== MIB1 Uncharacterized protein in Gallus gallus [E1C2G3] ==

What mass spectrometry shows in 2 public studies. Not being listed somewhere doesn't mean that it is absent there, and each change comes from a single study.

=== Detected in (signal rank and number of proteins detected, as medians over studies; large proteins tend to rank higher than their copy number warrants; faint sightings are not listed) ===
bursa of Fabricius (Gallus gallus with Reticuloendotheliosis virus) [no. 3200 of 5600 (1 study)]
DT40 cells [no. 3900 of 6100 (1 study)]

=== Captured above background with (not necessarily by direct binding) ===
pull-downs of centriolar satellites from sucrose gradient fractions of chicken DT40 cells expressing PCM1-GFP; anti-GFP pull-down of PCM1-GFP vs IgG control pull-down: 5500× (n=5)
pull-downs of centriolar satellites from sucrose gradient fractions of chicken STIL knockout DT40 cells expressing PCM1-GFP; anti-GFP pull-down of PCM1-GFP vs IgG control pull-down, in STIL knockout cells: quantified only in anti-GFP PCM1 (n=4)
pull-downs of centriolar satellites from sucrose gradient fractions of chicken CEP152 knockout DT40 cells expressing PCM1-GFP; anti-GFP pull-down of PCM1-GFP vs IgG control pull-down, in CEP152 knockout cells: 2800× (n=3)